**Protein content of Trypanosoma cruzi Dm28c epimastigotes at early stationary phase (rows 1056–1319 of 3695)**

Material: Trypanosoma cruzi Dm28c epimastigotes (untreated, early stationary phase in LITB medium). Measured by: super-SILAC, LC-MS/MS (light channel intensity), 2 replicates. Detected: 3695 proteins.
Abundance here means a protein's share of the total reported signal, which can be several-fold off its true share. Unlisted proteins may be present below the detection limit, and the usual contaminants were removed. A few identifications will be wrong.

| rank | symbol | protein id | protein | abundance (ppm) |
| --- | --- | --- | --- | --- |
| 1056 | TCDM_04466 | V5BL93 | AAA domain-containing protein | 120 |
| 1057 | TCDM_00447 | V5BBQ6 | Histone chaperone RTT106/FACT complex subunit SPT16-like middle domain-containing protein | 120 |
| 1058 | TCDM_02894 | V5DLL6 | Uncharacterized protein | 120 |
| 1059 | TCDM_00527 | V5DTK4 | Intraflagellar transport protein component | 120 |
| 1060 | TCDM_03276 | V5BTS5 | Adenosine deaminase | 120 |
| 1061 | TCDM_14210 | V5B9Z6 | Uncharacterized protein | 120 |
| 1062 | TCDM_05925 | V5BD69 | Threonine synthase | 120 |
| 1063 | TCDM_02859 | V5BUR3 | Uncharacterized protein | 120 |
| 1064 | TCDM_08527 | V5B7N1 | Uncharacterized protein | 120 |
| 1065 | TCDM_06541 | V5DCG8 | F-box domain-containing protein | 120 |
| 1066 | TCDM_01135 | V5BQE7 | Intraflagellar transport protein 122 homolog | 120 |
| 1067 | TCDM_11384 | V5B522 | Retrotransposon hot spot protein (RHS) | 120 |
| 1068 | TCDM_01782 | V5B8B3 | Uncharacterized protein | 120 |
| 1069 | TCDM_08665 | V5ARU6 | Vacuolar ATP synthase | 120 |
| 1070 | TCDM_07429 | V5BA25 | Electon transport protein SCO1/SCO2 | 120 |
| 1071 | TCDM_03440 | V5BT57 | RanBD1 domain-containing protein | 120 |
| 1072 | TCDM_07351 | V5DAR5 | Cyclic nucleotide-binding domain-containing protein | 120 |
| 1073 | TCDM_07535 | V5BIS2 | Uncharacterized protein | 120 |
| 1074 | TCDM_00095 | V5BXY1 | SP-RING-type domain-containing protein | 120 |
| 1075 | TCDM_03132 | V5DL88 | MIF4G domain-containing protein | 120 |
| 1076 | TCDM_05802 | V5BMI0 | Outer dynein arm docking complex protein | 120 |
| 1077 | TCDM_09870 | V5B8V8 | Uncharacterized protein | 120 |
| 1078 | TCDM_05592 | V5BMW9 | Methionine aminopeptidase 2 | 120 |
| 1079 | TCDM_02790 | V5B5A3 | EF-hand domain-containing protein | 120 |
| 1080 | TCDM_06224 | V5BH27 | Mitochondrial processing peptide beta subunit | 120 |
| 1081 | TCDM_07422 | V5BJ41 | Flagellar attachment zone protein 1 conserved domain-containing protein | 120 |
| 1082 | TCDM_00602 | V5BB32 | Uncharacterized protein | 120 |
| 1083 | TCDM_05235 | V5BJB5 | RNA helicase | 120 |
| 1084 | TCDM_07872 | V5BI69 | Uncharacterized protein | 120 |
| 1085 | TCDM_00258 | V5BC27 | Ubiquitin hydrolase | 120 |
| 1086 | TCDM_08305 | V5BCH2 | Rac serine-threonine kinase | 120 |
| 1087 | TCDM_00274 | V5C216 | Uncharacterized protein | 120 |
| 1088 | TCDM_07602 | V5AU81 | Aminomethyltransferase | 120 |
| 1089 | TCDM_13870 | V5BTC3 | GOLD domain-containing protein | 120 |
| 1090 | TCDM_14273 | V5C1F1 | Small GTP-binding protein RAB6 | 120 |
| 1091 | TCDM_00820 | V5DSI7 | Signal recognition particle | 120 |
| 1092 | TCDM_09417 | V5AQ29 | Calpain-like cysteine peptidase | 120 |
| 1093 | TCDM_01902 | V5DPM3 | Glucosamine-fructose-6-phosphate aminotransferase | 120 |
| 1094 | TCDM_05511 | V5DF31 | Thioredoxin domain-containing protein | 120 |
| 1095 | TCDM_04810 | V5DGP4 | Uncharacterized protein | 110 |
| 1096 | TCDM_10214 | V5B3K3 | Uncharacterized protein | 110 |
| 1097 | TCDM_13795 | V5C320 | Heat shock factor binding protein 1 | 110 |
| 1098 | TCDM_05803 | V5BDC9 | Ubiquitin hydrolase | 110 |
| 1099 | TCDM_10546 | V5BBQ9 | Retrotransposon hot spot (RHS) protein | 110 |
| 1100 | TCDM_06863 | V5AVT4 | Heat shock protein DNAJ | 110 |
| 1101 | TCDM_05173 | V5BNY1 | Otubain | 110 |
| 1102 | TCDM_11735 | V5AZM2 | Uncharacterized protein | 110 |
| 1103 | TCDM_04873 | V5DGF4 | Uncharacterized protein | 110 |
| 1104 | TCDM_10826 | V5D2B9 | Band 7 domain-containing protein | 110 |
| 1105 | TCDM_01347 | V5BPZ7 | Leucine-rich repeat protein (LRRP) | 110 |
| 1106 | TCDM_04218 | V5DIB3 | Choline dehydrogenase | 110 |
| 1107 | TCDM_10337 | V5D3L3 | Heat shock protein DNAJ | 110 |
| 1108 | TCDM_07673 | V5AU10 | Putative nucleoside phosphatase, putative,guanosine diphosphatase | 110 |
| 1109 | TCDM_14269 | V5DQ66 | Centrin | 110 |
| 1110 | TCDM_14365 | V5AU50 | Stress-response A/B barrel domain-containing protein | 110 |
| 1111 | TCDM_04469 | V5BGD8 | Phosphoglycerate kinase | 110 |
| 1112 | TCDM_03244 | V5BP43 | Flagellum-adhesion glycoprotein | 110 |
| 1113 | TCDM_00776 | V5BAL2 | EamA domain-containing protein | 110 |
| 1114 | TCDM_01746 | V5B892 | Phosphoacetylglucosamine mutase | 110 |
| 1115 | TCDM_07339 | V5AUW7 | Protein phosphatase | 110 |
| 1116 | TCDM_08147 | V5D8X0 | BRO1 domain-containing protein | 110 |
| 1117 | TCDM_07854 | V5ATM3 | Dynein heavy chain | 110 |
| 1118 | TCDM_01935 | V5BT74 | Cysteine dioxygenase | 110 |
| 1119 | TCDM_02301 | V5BS87 | Non-canonical E2 ubiquitin-conjugating enzyme C-terminal domain-containing protein | 110 |
| 1120 | TCDM_13972 | V5DUW4 | Riboflavin kinase | 110 |
| 1121 | TCDM_08611 | V5BGL5 | Haloacid dehalogenase hydrolase | 110 |
| 1122 | TCDM_11911 | V5AIW7 | Retrotransposon hot spot (RHS) protein | 110 |
| 1123 | TCDM_03033 | V5BQ16 | Peroxisomal targeting signal type 2 receptor | 110 |
| 1124 | TCDM_00892 | V5DSP6 | Uncharacterized protein | 110 |
| 1125 | TCDM_14297 | V5BQL8 | Uncharacterized protein | 110 |
| 1126 | TCDM_14200 | V5BHT7 | 60S ribosomal protein | 110 |
| 1127 | TCDM_14356 | V5B7F5 | Prefoldin subunit | 110 |
| 1128 | TCDM_13866 | V5BK31 | Thioredoxin-like fold domain-containing protein | 110 |
| 1129 | TCDM_08494 | V5B7P2 | HECT domain-containing protein | 110 |
| 1130 | TCDM_00224 | V5DUT7 | Uncharacterized protein | 110 |
| 1131 | TCDM_08242 | V5BCM3 | Acyl-CoA binding protein | 110 |
| 1132 | TCDM_13787 | V5BP22 | Peptidyl-prolyl cis-trans isomerase | 110 |
| 1133 | TCDM_01840 | V5BXR1 | Transmembrane protein | 110 |
| 1134 | TCDM_05753 | V5BI42 | AAA ATPase | 110 |
| 1135 | TCDM_01136 | V5B9W8 | Uncharacterized protein | 110 |
| 1136 | TCDM_06840 | V5AVS6 | Uncharacterized protein | 110 |
| 1137 | TCDM_09656 | V5B9G7 | Uncharacterized protein | 110 |
| 1138 | TCDM_02122 | V5DNV9 | Kinesin-like protein | 110 |
| 1139 | TCDM_11971 | V5B3G8 | Retrotransposon hot spot (RHS) protein | 110 |
| 1140 | TCDM_05444 | V5BIM6 | Mitochondrial processing peptidase alpha subunit | 110 |
| 1141 | TCDM_08362 | V5BCG2 | Poly(A)-specific ribonuclease PARN | 110 |
| 1142 | TCDM_04223 | V5BRF6 | TRAF3-interacting protein 1 | 110 |
| 1143 | TCDM_05605 | V5AYD9 | Post-transcriptional regulator MKT1 N-terminal domain-containing protein | 110 |
| 1144 | TCDM_00984 | V5DS07 | Uncharacterized protein | 110 |
| 1145 | TCDM_11490 | V5B985 | Uncharacterized protein | 110 |
| 1146 | TCDM_09935 | V5D4J9 | Putative I/6 autoantigen | 100 |
| 1147 | TCDM_04034 | V5B262 | DUF1935 domain-containing protein | 100 |
| 1148 | TCDM_00837 | V5DSJ9 | Kinesin-like protein | 100 |
| 1149 | TCDM_07758 | V5BDZ0 | N-acetyltransferase complex ARD1 subunit | 100 |
| 1150 | TCDM_03427 | V5BTL4 | Casein kinase II | 100 |
| 1151 | TCDM_11520 | V5B962 | Retrotransposon hot spot (RHS) protein | 100 |
| 1152 | TCDM_00077 | V5C2Q7 | EF-hand domain-containing protein | 100 |
| 1153 | TCDM_07923 | V5BI09 | Sec1 family transport protein | 100 |
| 1154 | TCDM_08993 | V5B6L2 | Retrotransposon hot spot (RHS) protein | 100 |
| 1155 | TCDM_01938 | V5B825 | Monooxygenase | 100 |
| 1156 | TCDM_07491 | V5BEF5 | Phosphoribosylpyrophosphate synthetase | 100 |
| 1157 | TCDM_00513 | V5BWY3 | Kinesin-like protein | 100 |
| 1158 | TCDM_00356 | V5BC94 | Uncharacterized protein | 100 |
| 1159 | TCDM_07697 | V5B9D5 | C-type lectin domain-containing protein | 100 |
| 1160 | TCDM_07941 | V5ATF0 | Pru domain-containing protein | 100 |
| 1161 | TCDM_04719 | V5DGT0 | Sarcoplasmic reticulum glycoprotein | 100 |
| 1162 | TCDM_04110 | V5B213 | Centromere protein J C-terminal domain-containing protein | 100 |
| 1163 | TCDM_14202 | V5BI73 | Acetyltransferase | 100 |
| 1164 | TCDM_14166 | V5DR87 | Clathrin heavy chain | 100 |
| 1165 | TCDM_03217 | V5BPJ5 | Uncharacterized protein | 100 |
| 1166 | TCDM_04625 | V5BQ28 | Calpain cysteine peptidase | 100 |
| 1167 | TCDM_01114 | V5DRF7 | GPI alpha-mannosyltransferase III | 100 |
| 1168 | TCDM_05804 | V5AXZ0 | Uncharacterized protein | 100 |
| 1169 | TCDM_04400 | V5BL54 | protein phosphatase methylesterase-1 | 100 |
| 1170 | TCDM_03937 | V5B2C6 | Cilia- and flagella-associated protein 251 | 100 |
| 1171 | TCDM_02131 | V5BX50 | DUF2817 domain-containing protein | 100 |
| 1172 | TCDM_00701 | V5BBD8 | Pretranslocation protein | 100 |
| 1173 | TCDM_02746 | V5BUY7 | Flagellar attachment zone protein 1 conserved domain-containing protein | 100 |
| 1174 | TCDM_01744 | V5BNU6 | RRM domain-containing protein | 100 |
| 1175 | TCDM_14188 | V5B834 | COX assembly mitochondrial protein | 100 |
| 1176 | TCDM_05782 | V5DE56 | SEC7 domain-containing protein | 100 |
| 1177 | TCDM_10420 | V5B2Y1 | TerD domain-containing protein | 100 |
| 1178 | TCDM_02345 | V5BRP2 | C-CAP/cofactor C-like domain-containing protein | 100 |
| 1179 | TCDM_06893 | V5AVN6 | C3H1-type domain-containing protein | 99 |
| 1180 | TCDM_07483 | V5BEF0 | RNA-editing substrate-binding complex 6 protein domain-containing protein | 98 |
| 1181 | TCDM_05455 | V5BE13 | NUP-1 protein | 98 |
| 1182 | TCDM_03688 | V5B372 | Putative ATP-dependent DEAD/H RNA helicase | 98 |
| 1183 | TCDM_02351 | V5BWB9 | Peroxisomal enoyl-coa hydratase | 98 |
| 1184 | TCDM_06519 | V5DCN2 | UDP-glucose:glycoprotein glucosyltransferase | 97 |
| 1185 | TCDM_14232 | V5BI62 | Ubiquinone biosynthesis protein-like protein | 97 |
| 1186 | TCDM_03041 | V5BQ22 | Band 7 domain-containing protein | 96 |
| 1187 | TCDM_09433 | V5BEJ3 | Endo-beta-N-acetylglucosaminidase | 96 |
| 1188 | TCDM_07670 | V5BE31 | Uncharacterized protein | 96 |
| 1189 | TCDM_09017 | V5D6X4 | Cell division protein kinase 2,cdc2-related protein kinase 1 | 96 |
| 1190 | TCDM_08916 | V5D763 | V-type proton ATPase subunit a | 96 |
| 1191 | TCDM_01540 | V5BTQ6 | Dynein heavy chain | 96 |
| 1192 | TCDM_05246 | V5AZ45 | Electron transfer protein | 96 |
| 1193 | TCDM_04398 | V5DHH9 | Ethanolamine-phosphate cytidylyltransferase | 96 |
| 1194 | TCDM_07834 | V5B980 | Putative Unc104-like kinesin | 96 |
| 1195 | TCDM_09034 | V5BFJ0 | Uncharacterized protein | 96 |
| 1196 | TCDM_09036 | V5B6I0 | YbaK/aminoacyl-tRNA synthetase-associated domain-containing protein | 95 |
| 1197 | TCDM_09291 | V5BAA5 | Leucine zipper transcription factor-like protein 1 | 95 |
| 1198 | TCDM_04234 | V5DIC3 | Protein kinase | 95 |
| 1199 | TCDM_02461 | V5DMT5 | Ubiquitin hydrolase | 95 |
| 1200 | TCDM_04956 | V5BPF5 | Intraflagellar transport protein 57 | 94 |
| 1201 | TCDM_03085 | V5DL56 | Trans-sialidase | 94 |
| 1202 | TCDM_06958 | V5DBK9 | Thioredoxin-like fold domain-containing protein | 94 |
| 1203 | TCDM_10920 | V5ALB6 | 1-acyl-sn-glycerol-3-phosphate acyltransferase | 94 |
| 1204 | TCDM_07268 | V5BEY7 | Nucleolar RNA helicase II | 94 |
| 1205 | TCDM_02459 | V5BLS6 | Uncharacterized protein | 94 |
| 1206 | TCDM_02283 | V5BMH4 | Vacuolar protein sorting-associated protein | 94 |
| 1207 | TCDM_04390 | V5B118 | RRM domain-containing protein | 94 |
| 1208 | TCDM_02964 | V5BKA3 | Tetratricopeptide repeat protein 30 | 94 |
| 1209 | TCDM_09432 | V5B9Y6 | Cyclophilin | 94 |
| 1210 | TCDM_02061 | V5BX10 | Uncharacterized protein | 94 |
| 1211 | TCDM_08797 | V5BBG5 | Uncharacterized protein | 94 |
| 1212 | TCDM_06435 | V5BGK6 | MIF4G domain-containing protein | 93 |
| 1213 | TCDM_02430 | V5BLQ5 | Cell differentiation protein | 93 |
| 1214 | TCDM_02329 | V5BRM9 | ATP synthase mitochondrial F1 complex assembly factor 2 | 93 |
| 1215 | TCDM_11573 | V5AJP8 | Eukaryotic translation initiation factor 1A | 93 |
| 1216 | TCDM_09872 | V5B4C8 | AAA+ ATPase domain-containing protein | 92 |
| 1217 | TCDM_11494 | V5D0H6 | Cell cycle sequence binding phosphoprotein (RBP33) | 92 |
| 1218 | TCDM_01305 | V5BUH4 | Uncharacterized protein | 92 |
| 1219 | TCDM_03911 | V5B2P0 | DUF7623 domain-containing protein | 92 |
| 1220 | TCDM_01587 | V5BYK6 | MYND-type domain-containing protein | 92 |
| 1221 | TCDM_04491 | V5B0X7 | Eukaryotic translation initiation factor eIF-4E | 92 |
| 1222 | TCDM_03235 | V5DL03 | Adenylate kinase | 91 |
| 1223 | TCDM_04066 | V5BM96 | Putative calcium channel protein | 91 |
| 1224 | TCDM_02008 | V5BN71 | ABC transporter | 91 |
| 1225 | TCDM_01841 | V5BNE9 | Transmembrane protein | 90 |
| 1226 | TCDM_10839 | V5BB18 | Uncharacterized protein | 90 |
| 1227 | TCDM_01563 | V5B8N1 | Retrotransposon hot spot (RHS) protein | 90 |
| 1228 | TCDM_06986 | V5BJX4 | Lectin | 90 |
| 1229 | TCDM_14321 | V5AMF2 | Monothiol glutaredoxin | 90 |
| 1230 | TCDM_08190 | V5D8R0 | Uncharacterized protein | 90 |
| 1231 | TCDM_03750 | V5BSF6 | Cilia-and flagella-associated protein 96 | 89 |
| 1232 | TCDM_11412 | V5AK41 | Retrotransposon hot spot (RHS) protein | 89 |
| 1233 | TCDM_07856 | V5BDP2 | Dynein heavy chain | 89 |
| 1234 | TCDM_01651 | V5DQF8 | GTP-binding protein | 89 |
| 1235 | TCDM_14459 | V5BMV1 | CHCH domain-containing protein | 89 |
| 1236 | TCDM_01812 | V5DQ49 | Proteasome regulatory non-ATPase subunit | 89 |
| 1237 | TCDM_09738 | V5APD7 | Cilia- and flagella-associated protein 43 | 89 |
| 1238 | TCDM_04064 | V5B283 | Putative calcium channel protein | 89 |
| 1239 | TCDM_11609 | V5D027 | Small GTP-binding protein Rab18 | 88 |
| 1240 | TCDM_10701 | V5BBD2 | Agmatinase | 88 |
| 1241 | TCDM_00730 | V5BRW7 | Large ribosomal subunit protein uL4m | 88 |
| 1242 | TCDM_02395 | V5BRR9 | Uncharacterized protein | 88 |
| 1243 | TCDM_09816 | V5BDK8 | Methylthioribose-1-phosphate isomerase | 88 |
| 1244 | TCDM_00902 | V5DSQ8 | Clathrin coat assembly protein | 88 |
| 1245 | TCDM_01605 | V5DQD1 | Uncharacterized protein | 88 |
| 1246 | TCDM_08172 | V5ASV7 | Protein transport protein Sec23A | 87 |
| 1247 | TCDM_04961 | V5BJZ2 | Coiled-coil domain-containing protein 40 | 87 |
| 1248 | TCDM_01254 | V5BPT1 | Uncharacterized protein | 87 |
| 1249 | TCDM_00755 | V5BAK0 | Inhibitor of apoptosis-promoting Bax1 | 87 |
| 1250 | TCDM_08112 | V5D902 | Protein transport protein Sec24C | 87 |
| 1251 | TCDM_09943 | V5BD93 | ABC transporter | 87 |
| 1252 | TCDM_00665 | V5BBB5 | Uncharacterized protein | 86 |
| 1253 | TCDM_05098 | V5BP35 | Chaperonin HSP60 | 86 |
| 1254 | TCDM_08724 | V5D7M3 | Actin interacting protein-like protein | 86 |
| 1255 | TCDM_02169 | V5BSI7 | Uncharacterized protein | 86 |
| 1256 | TCDM_09151 | V5AQS8 | Uncharacterized protein | 86 |
| 1257 | TCDM_00630 | V5BW92 | Unspecified product | 85 |
| 1258 | TCDM_08432 | V5AS97 | Uncharacterized protein | 85 |
| 1259 | TCDM_06221 | V5BCG5 | EF-hand domain-containing protein | 85 |
| 1260 | TCDM_04071 | V5DIP3 | Uncharacterized protein | 85 |
| 1261 | TCDM_03752 | V5BIC5 | Vacuolar transporter chaperone 4 | 85 |
| 1262 | TCDM_02074 | V5DNS8 | Uncharacterized protein | 85 |
| 1263 | TCDM_00428 | V5BWT8 | Uncharacterized protein | 85 |
| 1264 | TCDM_14114 | V5BTL0 | Iron-sulfur cluster assembly protein | 84 |
| 1265 | TCDM_08165 | V5ASV2 | Rib72 protein-like protein | 84 |
| 1266 | TCDM_14499 | V5BGL9 | Proteasome beta 3 subunit | 84 |
| 1267 | TCDM_03065 | V5BK24 | Protein kinase | 84 |
| 1268 | TCDM_10766 | V5B261 | Cysteine proteinase | 84 |
| 1269 | TCDM_07968 | V5BHZ2 | Calcium motive p-type ATPase | 84 |
| 1270 | TCDM_00469 | V5DTG5 | Protein SEY1 homolog | 84 |
| 1271 | TCDM_07712 | V5ATY0 | Tetratricopeptide repeat protein 21B | 84 |
| 1272 | TCDM_11449 | V5B4S6 | Retrotransposon hot spot (RHS) protein | 84 |
| 1273 | TCDM_08773 | V5BBI2 | Uncharacterized protein | 84 |
| 1274 | TCDM_01500 | V5DQS1 | Ubiquitin fusion degradation protein 2 | 83 |
| 1275 | TCDM_03614 | V5DJX4 | Zeta toxin domain-containing protein | 83 |
| 1276 | TCDM_14369 | V5BFY9 | Ubiquitin | 83 |
| 1277 | TCDM_04164 | V5BHA3 | Vesicule-associated membrane protein | 83 |
| 1278 | TCDM_03197 | V5DKY5 | SCD domain-containing protein | 82 |
| 1279 | TCDM_05509 | V5BE61 | Uncharacterized protein | 82 |
| 1280 | TCDM_02449 | V5B673 | Unspecified product | 82 |
| 1281 | TCDM_03016 | V5BUM3 | EF-hand domain-containing protein | 82 |
| 1282 | TCDM_03354 | V5BNW7 | Flagellar Member 5 | 82 |
| 1283 | TCDM_04149 | V5BHK4 | Protein dpy-30 | 81 |
| 1284 | TCDM_08356 | V5BH01 | Uncharacterized protein | 81 |
| 1285 | TCDM_09214 | V5BF59 | Uncharacterized protein | 81 |
| 1286 | TCDM_04976 | V5BF38 | Arginine N-methyltransferase | 81 |
| 1287 | TCDM_02805 | V5B5B3 | Retrotransposon hot spot (RHS) protein | 81 |
| 1288 | TCDM_00171 | V5C2W3 | RRM domain-containing protein | 80 |
| 1289 | TCDM_03265 | V5BTR4 | ZC3H15/TMA46 family C-terminal domain-containing protein | 80 |
| 1290 | TCDM_13977 | V5BSV4 | Inorganic pyrophosphatase | 80 |
| 1291 | TCDM_06268 | V5BLF2 | Protein YIPF | 80 |
| 1292 | TCDM_07862 | V5BI61 | Heat shock protein 70 | 80 |
| 1293 | TCDM_04028 | V5B258 | Alpha-mannosidase | 80 |
| 1294 | TCDM_06897 | V5BFM7 | Potassium channel tetramerisation-type BTB domain-containing protein | 80 |
| 1295 | TCDM_02041 | V5BXK2 | WD repeat-containing protein 19 | 80 |
| 1296 | TCDM_01339 | V5B9F2 | RRM domain-containing protein | 80 |
| 1297 | TCDM_03201 | V5BU44 | Uncharacterized protein | 80 |
| 1298 | TCDM_10158 | V5B3P2 | Retrotransposon hot spot (RHS) protein | 79 |
| 1299 | TCDM_04669 | V5B0L9 | Ubiquitin-conjugating enzyme variant Kua | 79 |
| 1300 | TCDM_02168 | V5DNY7 | Uncharacterized protein | 79 |
| 1301 | TCDM_00955 | V5DRZ7 | PPIase cyclophilin-type domain-containing protein | 78 |
| 1302 | TCDM_05635 | V5AYG0 | Uncharacterized protein | 78 |
| 1303 | TCDM_08600 | V5D802 | Pantothenate kinase subunit | 78 |
| 1304 | TCDM_03439 | V5BNK4 | Uncharacterized protein | 78 |
| 1305 | TCDM_07480 | V5AUE3 | Uncharacterized protein | 78 |
| 1306 | TCDM_01539 | V5DQ92 | Putative dynein heavy chain | 77 |
| 1307 | TCDM_08216 | V5BCN9 | Kinesin-like protein | 77 |
| 1308 | TCDM_05559 | V5DEU3 | Coiled-coil domain-containing protein 39 | 77 |
| 1309 | TCDM_07654 | V5DA02 | Protein transport protein Sec23A | 77 |
| 1310 | TCDM_13916 | V5BVM8 | Uncharacterized protein | 76 |
| 1311 | TCDM_14161 | V5B7R1 | Uncharacterized protein | 76 |
| 1312 | TCDM_05389 | V5DF68 | Elongation of fatty acids protein | 76 |
| 1313 | TCDM_06293 | V5DD41 | TBC1 domain family member 23 | 76 |
| 1314 | TCDM_09086 | V5B6D8 | Regulator of nonsense transcripts 1 | 76 |
| 1315 | TCDM_03843 | V5DJ29 | Cyclophilin | 76 |
| 1316 | TCDM_10175 | V5B854 | Retrotransposon hot spot (RHS) protein | 76 |
| 1317 | TCDM_08391 | V5ASE8 | ATP-dependent RNA helicase FAL1 | 76 |
| 1318 | TCDM_02271 | V5B6X3 | EFHB C-terminal EF-hand domain-containing protein | 76 |
| 1319 | TCDM_00806 | V5DSH5 | Mitochondrial RNA binding protein 1 | 76 |